**Bacteroides thetaiotaomicron tRNA-2-methylthio-N(6)-dimethylallyladenosine synthase (miaB) [Q8A2W0]**

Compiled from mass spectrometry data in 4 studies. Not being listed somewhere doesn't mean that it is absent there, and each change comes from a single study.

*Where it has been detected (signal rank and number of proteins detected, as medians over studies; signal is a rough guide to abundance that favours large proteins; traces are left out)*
- cultured cells: #790 of 1900 (4 studies, 650 to 880)
- cultured cells (Bacteroides thetaiotaomicron with Agathobacter rectalis): #1000 of 2000 (1 study)

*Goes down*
- rokA (glucokinase) deletion vs wild type — whole cells of Bacteroides thetaiotaomicron VPI-5482 — 1.6× (n=5)
- rokA deletion in ppGpp0 background vs ppGpp0 alone — whole cells of Bacteroides thetaiotaomicron VPI-5482 — 1.5× (n=6)